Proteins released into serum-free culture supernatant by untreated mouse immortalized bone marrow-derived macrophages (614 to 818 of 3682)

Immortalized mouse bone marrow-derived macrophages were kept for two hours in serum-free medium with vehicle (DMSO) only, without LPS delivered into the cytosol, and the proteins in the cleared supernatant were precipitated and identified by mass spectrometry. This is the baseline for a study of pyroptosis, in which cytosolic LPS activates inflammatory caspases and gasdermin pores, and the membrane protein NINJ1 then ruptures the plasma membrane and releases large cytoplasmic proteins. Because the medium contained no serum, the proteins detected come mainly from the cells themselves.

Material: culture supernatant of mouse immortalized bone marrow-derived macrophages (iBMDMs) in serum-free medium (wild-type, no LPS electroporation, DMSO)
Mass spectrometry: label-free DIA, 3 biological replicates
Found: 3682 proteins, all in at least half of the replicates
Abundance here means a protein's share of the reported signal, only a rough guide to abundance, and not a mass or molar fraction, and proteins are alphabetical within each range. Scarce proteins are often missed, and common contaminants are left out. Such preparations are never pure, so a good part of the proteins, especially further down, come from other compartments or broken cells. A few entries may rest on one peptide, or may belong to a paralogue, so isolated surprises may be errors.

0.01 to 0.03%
sn-1-specific diacylglycerol lipase ABHD11 (Abhd11) | annotated in: mitochondrion
Cytosolic acyl coenzyme A thioester hydrolase (Acot7) | annotated in: cytoplasm and cytosol
Lysophosphatidic acid phosphatase type 6 (Acp6) | annotated in: mitochondrion
Actin-like protein 6A (Actl6a) | annotated in: nucleus
N-acyl-aliphatic-L-amino acid amidohydrolase (Acy1)
Alcohol dehydrogenase class-3 (Adh5) | annotated in: cytoplasm
Acireductone dioxygenase (Adi1) | annotated in: cytoplasm and nucleus
Proteasomal ubiquitin receptor ADRM1 (Adrm1) | annotated in: cytoplasm and nucleus
Aminoacyl tRNA synthase complex-interacting multifunctional protein 1 (Aimp1) | annotated in: nucleus and cytoplasm
AH receptor-interacting protein (Aip) | annotated in: cytoplasm
Adenylate kinase 2, mitochondrial (Ak2) | annotated in: mitochondrion
GTP:AMP phosphotransferase AK3, mitochondrial (Ak3) | annotated in: mitochondrion
Aldehyde dehydrogenase, mitochondrial (Aldh2) | annotated in: mitochondrion
Apoptosis inhibitor 5 (Api5) | annotated in: nucleus and cytoplasm
Amyloid-beta precursor protein (App) | annotated in: cell membrane and membrane
Sodium/potassium-transporting ATPase subunit alpha-1 (Atp1a1) | annotated in: cell membrane and basolateral cell membrane
Sodium/potassium-transporting ATPase subunit alpha-3 (Atp1a3) | annotated in: cell membrane
Renin receptor (Atp6ap2) | annotated in: endoplasmic reticulum and lysosome
Barrier-to-autointegration factor (Banf1) | annotated in: nucleus and chromosome
Bleomycin hydrolase (Blmh) | annotated in: cytoplasm and cytoplasmic granule
Flavin reductase (NADPH) (Blvrb) | annotated in: cytoplasm
Basigin (Bsg) | annotated in: cell membrane and photoreceptor inner segment
Catalase (Cat) | annotated in: peroxisome
E3 ubiquitin-protein ligase CBL (Cbl) | annotated in: cytoplasm and cell membrane
Coiled-coil-helix-coiled-coil-helix domain-containing protein 2 (Chchd2) | annotated in: nucleus and mitochondrion
Charged multivesicular body protein 2a (Chmp2a) | annotated in: late endosome membrane and cytoplasm
N-acylneuraminate cytidylyltransferase (Cmas) | annotated in: nucleus
Coatomer subunit gamma-1 (Copg1) | annotated in: cytoplasm and cytosol
COP9 signalosome complex subunit 4 (Cops4) | annotated in: cytoplasm and nucleus
Cleavage and polyadenylation specificity factor subunit 3 (Cpsf3) | annotated in: nucleus
Cold shock domain-containing protein E1 (Csde1) | annotated in: cytoplasm and stress granule
Exportin-2 (Cse1l) | annotated in: cytoplasm and nucleus
Casein kinase II subunit alpha' (Csnk2a2) | annotated in: nucleus and cytoplasm
DNA damage-binding protein 1 (Ddb1) | annotated in: cytoplasm and nucleus
ATP-dependent RNA helicase DDX39A (Ddx39a) | annotated in: nucleus and cytoplasm
ATP-dependent RNA helicase DDX42 (Ddx42) | annotated in: cytoplasm and nucleus
Probable ATP-dependent RNA helicase DDX46 (Ddx46) | annotated in: nucleus and cajal body
Probable ATP-dependent RNA helicase DDX6 (Ddx6) | annotated in: cytoplasm and p-body
Protein DEK (Dek) | annotated in: nucleus
Density-regulated protein (Denr) | annotated in: cytoplasm
ATP-dependent RNA helicase DHX15 (Dhx15) | annotated in: nucleus and nucleolus
Endoribonuclease Dicer (Dicer1)
Dihydrolipoyl dehydrogenase, mitochondrial (Dld) | annotated in: mitochondrion and nucleus
DnaJ homolog subfamily A member 2 (Dnaja2) | annotated in: membrane
DnaJ homolog subfamily C member 2 (Dnajc2) | annotated in: nucleus and cytoplasm
Deoxynucleotidyltransferase terminal-interacting protein 2 (Dnttip2) | annotated in: nucleus and nucleolus
2-(3-amino-3-carboxypropyl)histidine synthase subunit 2 (Dph2)
Dipeptidyl peptidase 3 (Dpp3) | annotated in: cytoplasm and cytosol
Destrin (Dstn)
Dynein light chain roadblock-type 1 (Dynlrb1) | annotated in: cytoplasm and cytoskeleton
EH domain-containing protein 1 (Ehd1) | annotated in: recycling endosome membrane and early endosome membrane
Probable RNA-binding protein EIF1AD (Eif1ad) | annotated in: nucleus
Eukaryotic translation initiation factor 1A, X-chromosomal (Eif1ax) | annotated in: cytoplasm
Translation initiation factor eIF2B subunit gamma (Eif2b3)
Eukaryotic translation initiation factor 3 subunit D (Eif3d) | annotated in: cytoplasm
Eukaryotic translation initiation factor 3 subunit E (Eif3e) | annotated in: cytoplasm and nucleus
Eukaryotic translation initiation factor 3 subunit L (Eif3l) | annotated in: cytoplasm
Elongin-C (Eloc) | annotated in: nucleus
Elongator complex protein 1 (Elp1) | annotated in: cytoplasm and nucleus
Echinoderm microtubule-associated protein-like 2 (Eml2) | annotated in: cytoplasm and cytoskeleton
Ezrin (Ezr) | annotated in: apical cell membrane and cell projection
Far upstream element (FUSE) binding protein 3 (Fubp3)
Glutamine amidotransferase-like class 1 domain-containing protein 1 (Gatd1) | annotated in: secreted and early endosome
Stalled ribosome sensor GCN1 (Gcn1) | annotated in: cytoplasm
Glycine cleavage system H protein, mitochondrial (Gcsh) | annotated in: mitochondrion
Glutamine--fructose-6-phosphate aminotransferase [isomerizing] 1 (Gfpt1)
DNA replication complex GINS protein SLD5 (Gins4) | annotated in: nucleus and chromosome
Lactoylglutathione lyase (Glo1)
Glutaredoxin-1 (Glrx) | annotated in: cytoplasm
Ganglioside GM2 activator (Gm2a) | annotated in: lysosome
GMP reductase 1 (Gmpr)
Guanine nucleotide-binding protein G(i) subunit alpha-3 (Gnai3) | annotated in: cytoplasm and cell membrane
N-acetylglucosamine-6-sulfatase (Gns) | annotated in: lysosome
Eukaryotic peptide chain release factor GTP-binding subunit ERF3A (Gspt1)
Histone H2A.Z (H2az1/H2az2) | annotated in: nucleus and chromosome
High mobility group protein HMGI-C (Hmga2) | annotated in: nucleus
Heterogeneous nuclear ribonucleoprotein L (Hnrnpl)
Histone PARylation factor 1 (Hpf1) | annotated in: chromosome and nucleus
Huntingtin-interacting protein K (Hypk) | annotated in: nucleus and cytoplasm
Isoleucine--tRNA ligase, cytoplasmic (Iars1) | annotated in: cytoplasm and cytosol
Isocitrate dehydrogenase [NADP] cytoplasmic (Idh1) | annotated in: cytoplasm and cytosol
Inositol-1-monophosphatase (Impa1)
Inositol monophosphatase 2 (Impa2) | annotated in: cytoplasm
Importin-4 (Ipo4) | annotated in: cytoplasm and nucleus
Inosine triphosphate pyrophosphatase (Itpa) | annotated in: cytoplasm
Alpha-ketoglutarate dehydrogenase component 4 (Kgd4) | annotated in: mitochondrion
Importin subunit alpha-1 (Kpna2) | annotated in: cytoplasm and nucleus
Lysosome-associated membrane glycoprotein 1 (Lamp1) | annotated in: lysosome and endosome membrane
Leucine--tRNA ligase, cytoplasmic (Lars1) | annotated in: cytoplasm
Ribosomal biogenesis protein LAS1L (Las1l) | annotated in: nucleus and nucleolus
Lipoprotein lipase (Lpl) | annotated in: cell membrane and secreted
Leucine-rich repeat-containing protein 47 (Lrrc47)
U6 snRNA-associated Sm-like protein LSm8 (Lsm8) | annotated in: nucleus
Acyl-protein thioesterase 1 (Lypla1) | annotated in: cytoplasm and cell membrane
Mannosyl-oligosaccharide 1,2-alpha-mannosidase IA (Man1a1) | annotated in: Golgi
DNA replication licensing factor MCM7 (Mcm7) | annotated in: nucleus and chromosome
Malignant T-cell-amplified sequence 1 (Mcts1) | annotated in: cytoplasm
RNA N(6)-adenosine-methyltransferase METTL16 (Mettl16) | annotated in: nucleus and cytoplasm
Large ribosomal subunit protein bL9m (Mrpl9) | annotated in: mitochondrion
S-methyl-5'-thioadenosine phosphorylase (Mtap) | annotated in: cytoplasm and nucleus
Bifunctional methylenetetrahydrofolate dehydrogenase/cyclohydrolase, mitochondrial (Mthfd2) | annotated in: mitochondrion
Myotrophin (Mtpn) | annotated in: cytoplasm and nucleus
Myeloid-derived growth factor (Mydgf) | annotated in: secreted and endoplasmic reticulum
Myosin regulatory light chain 12B (Myl12b)
Nicotinamide phosphoribosyltransferase (Nampt) | annotated in: nucleus and cytoplasm
Condensin complex subunit 1 (Ncapd2)
BOS complex subunit NCLN (Ncln) | annotated in: endoplasmic reticulum
NADH-ubiquinone oxidoreductase 75 kDa subunit, mitochondrial (Ndufs1) | annotated in: mitochondrion
Non-POU domain-containing octamer-binding protein (Nono) | annotated in: nucleus and nucleolus
Nucleolar protein 56 (Nop56) | annotated in: nucleus and nucleolus
Nucleoplasmin-3 (Npm3) | annotated in: nucleus and nucleolus
ADP-sugar pyrophosphatase (Nudt5) | annotated in: nucleus
Nuclear mitotic apparatus protein 1 (Numa1) | annotated in: nucleus and nucleoplasm
Obg-like ATPase 1 (Ola1) | annotated in: cytoplasm and nucleus
Bifunctional phosphoribosylaminoimidazole carboxylase/phosphoribosylaminoimidazole succinocarboxamide synthetase (Paics)
Serine/threonine-protein kinase PAK 2 (Pak2) | annotated in: cytoplasm and nucleus
4a-hydroxytetrahydrobiopterin dehydratase (Pcbd2)
PEST proteolytic signal-containing nuclear protein (Pcnp) | annotated in: nucleus
Protein disulfide-isomerase A4 (Pdia4) | annotated in: endoplasmic reticulum and melanosome
Pyridoxal kinase (Pdxk) | annotated in: cytoplasm and cytosol
Peroxisomal biogenesis factor 19 (Pex19) | annotated in: cytoplasm and peroxisome
6-phosphogluconolactonase (Pgls) | annotated in: cytoplasm
Phosphorylated adapter RNA export protein (Phax) | annotated in: nucleus and nucleoplasm
Prohibitin-2 (Phb2) | annotated in: mitochondrion and cytoplasm
Peptidyl-prolyl cis-trans isomerase NIMA-interacting 4 (Pin4) | annotated in: nucleus and nucleolus
Procollagen-lysine,2-oxoglutarate 5-dioxygenase 1 (Plod1) | annotated in: rough endoplasmic reticulum membrane
Plexin-B2 (Plxnb2) | annotated in: cell membrane
DNA-directed RNA polymerase II subunit RPB3 (Polr2c) | annotated in: nucleus
Serine/threonine-protein phosphatase 2A 55 kDa regulatory subunit B alpha isoform (Ppp2r2a)
Serine/threonine-protein phosphatase 4 catalytic subunit (Ppp4c) | annotated in: cytoplasm and nucleus
cAMP-dependent protein kinase type I-alpha regulatory subunit (Prkar1a) | annotated in: cell membrane
Protein kinase C delta type (Prkcd) | annotated in: cytoplasm and perinuclear region
Protein arginine N-methyltransferase 1 (Prmt1) | annotated in: nucleus and nucleoplasm
Protein arginine N-methyltransferase 5 (Prmt5) | annotated in: cytoplasm and nucleus
Pre-mRNA-processing factor 19 (Prpf19) | annotated in: nucleus and nucleoplasm
26S proteasome regulatory subunit 7 (Psmc2) | annotated in: cytoplasm
26S proteasome regulatory subunit 6A (Psmc3) | annotated in: cytoplasm and nucleus
26S proteasome regulatory subunit 6B (Psmc4) | annotated in: cytoplasm and nucleus
26S proteasome regulatory subunit 8 (Psmc5) | annotated in: cytoplasm and nucleus
26S proteasome non-ATPase regulatory subunit 11 (Psmd11)
26S proteasome non-ATPase regulatory subunit 13 (Psmd13)
26S proteasome non-ATPase regulatory subunit 14 (Psmd14)
26S proteasome non-ATPase regulatory subunit 2 (Psmd2)
26S proteasome non-ATPase regulatory subunit 3 (Psmd3)
26S proteasome non-ATPase regulatory subunit 4 (Psmd4)
26S proteasome non-ATPase regulatory subunit 7 (Psmd7)
26S proteasome non-ATPase regulatory subunit 9 (Psmd9)
Proteasome activator complex subunit 3 (Psme3) | annotated in: nucleus and cytoplasm
Phosphoserine phosphatase (Psph) | annotated in: cytoplasm and cytosol
Polypyrimidine tract-binding protein 1 (Ptbp1) | annotated in: nucleus
Poly(U)-binding-splicing factor PUF60 (Puf60) | annotated in: nucleus
Pyrroline-5-carboxylate reductase 3 (Pycr3) | annotated in: cytoplasm
Glycogen phosphorylase, brain form (Pygb)
Ester hydrolase C11orf54 homolog (Q91V76) | annotated in: nucleus and cytoplasm
Glutamine--tRNA ligase (Qars1) | annotated in: cytoplasm and cytosol
Dihydropteridine reductase (Qdpr)
Ras-related protein Rab-15 (Rab15) | annotated in: cell membrane
Rab GTPase-binding effector protein 1 (Rabep1) | annotated in: cytoplasm and early endosome
Guanine nucleotide exchange factor MSS4 (Rabif)
UV excision repair protein RAD23 homolog A (Rad23a) | annotated in: nucleus
RNA-binding protein Raly (Raly) | annotated in: nucleus
RNA-binding protein 8A (Rbm8a) | annotated in: nucleus and cytoplasm
Radixin (Rdx) | annotated in: cell membrane and cytoplasm
Aminopeptidase B (Rnpep) | annotated in: secreted
Large ribosomal subunit protein eL38 (Rpl38) | annotated in: cytoplasm
Large ribosomal subunit protein eL39 (Rpl39) | annotated in: cytoplasm
Small ribosomal subunit protein uS14 (Rps29) | annotated in: cytoplasm and cytosol
Ribosome-binding protein 1 (Rrbp1) | annotated in: endoplasmic reticulum
RNA 3'-terminal phosphate cyclase (RtcA) | annotated in: nucleus and nucleoplasm
SAP domain-containing ribonucleoprotein (Sarnp) | annotated in: nucleus
Serine--tRNA ligase, cytoplasmic (Sars1) | annotated in: cytoplasm and nucleus
Splicing factor 3B subunit 4 (Sf3b4) | annotated in: nucleus
Structural maintenance of chromosomes protein 2 (Smc2) | annotated in: nucleus and cytoplasm
Spermine synthase (Sms)
U1 small nuclear ribonucleoprotein 70 kDa (Snrnp70) | annotated in: nucleus and nucleoplasm
Small nuclear ribonucleoprotein-associated protein B (Snrpb/Snrpn) | annotated in: cytoplasm and cytosol
Sorting nexin-5 (Snx5) | annotated in: endosome and early endosome
Spectrin alpha chain, non-erythrocytic 1 (Sptan1) | annotated in: cytoplasm and cytoskeleton
Serine/arginine repetitive matrix protein 2 (Srrm2) | annotated in: nucleus
Serine/arginine-rich splicing factor 1 (Srsf1) | annotated in: cytoplasm and nucleus
Serine/arginine-rich splicing factor 2 (Srsf2) | annotated in: nucleus and nucleoplasm
Lupus La protein homolog (Ssb) | annotated in: nucleus
Succinate--CoA ligase [GDP-forming] subunit beta, mitochondrial (Suclg2) | annotated in: mitochondrion
Small ubiquitin-related modifier 1 (Sumo1) | annotated in: nucleus and cytoplasm
Polycomb protein Suz12 (Suz12) | annotated in: nucleus and chromosome
Thymocyte nuclear protein 1 (Thyn1) | annotated in: nucleus
Mitochondrial import inner membrane translocase subunit Tim8 A (Timm8a1) | annotated in: mitochondrion
Pachytene checkpoint protein 2 homolog (Trip13)
CCA tRNA nucleotidyltransferase 1, mitochondrial (Trnt1) | annotated in: mitochondrion and cytoplasm
Thioredoxin domain-containing protein 17 (Txndc17) | annotated in: cytoplasm
Thioredoxin domain-containing protein 5 (Txndc5) | annotated in: endoplasmic reticulum
Thioredoxin reductase 1, cytoplasmic (Txnrd1) | annotated in: cytoplasm
U2 snRNP-associated SURP motif-containing protein (U2surp) | annotated in: nucleus
SUMO-activating enzyme subunit 2 (Uba2) | annotated in: cytoplasm and nucleus
Ubiquitin-ribosomal protein eL40 fusion protein (Uba52) | annotated in: cytoplasm and nucleus
Ubiquitin-conjugating enzyme E2 K (Ube2k) | annotated in: cytoplasm
Ubiquitin-conjugating enzyme E2 variant 1 (Ube2v1) | annotated in: nucleus
Ubiquitin-protein ligase E3A (Ube3a) | annotated in: cytoplasm and nucleus
Ubiquilin-2 (Ubqln2) | annotated in: cytoplasm and nucleus
Ubiquitin carboxyl-terminal hydrolase isozyme L3 (Uchl3) | annotated in: cytoplasm
Ubiquitin-fold modifier 1 (Ufm1) | annotated in: nucleus and cytoplasm
Ubiquitin carboxyl-terminal hydrolase 5 (Usp5) | annotated in: cytoplasm and stress granule
Vinculin (Vcl) | annotated in: cell membrane and cell junction
WASH complex subunit 2 (Washc2) | annotated in: early endosome membrane and cell membrane
WD repeat-containing protein 82 (Wdr82) | annotated in: nucleus and chromosome